**NQO1 (NAD(P)H quinone dehydrogenase 1), Oryctolagus cuniculus**

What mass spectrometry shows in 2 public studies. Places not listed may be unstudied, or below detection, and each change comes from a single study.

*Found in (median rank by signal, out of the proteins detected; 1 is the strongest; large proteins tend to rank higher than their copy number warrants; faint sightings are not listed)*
- heart left ventricle  rank 500 of 4300 (1 study)
- liver  rank 290 of 1100 (1 study)
- liver (Oryctolagus cuniculus with Rabbit haemorrhagic disease virus)  rank 650 of 1200 (1 study)